PF3D7_1347000 – WD repeat-containing protein 92, putative in Plasmodium falciparum [Q8IDM8]

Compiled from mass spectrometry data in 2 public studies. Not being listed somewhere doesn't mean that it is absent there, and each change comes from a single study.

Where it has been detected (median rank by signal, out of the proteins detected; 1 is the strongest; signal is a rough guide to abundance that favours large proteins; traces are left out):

- stage V gametocytes; no. 830 of 2300 (1 study)
- cultured cells; no. 2400 of 4200 (1 study)

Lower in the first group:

- GID2 knockout vs wild type [Plasmodium falciparum parasites in cultured human red blood cells, whole cell lysate]: 2.8x (n=5)
- DPL deletion vs wild type, day 6 [Plasmodium falciparum IGP2 gametocytes in cultured human red blood cells]: 2.3x (n=4)
- DPL deletion vs wild type, day 9 [Plasmodium falciparum IGP2 gametocytes in cultured human red blood cells]: 5.3x (n=4)
- DPL deletion vs wild type, day 12 [Plasmodium falciparum IGP2 gametocytes in cultured human red blood cells]: 4.6x (n=4)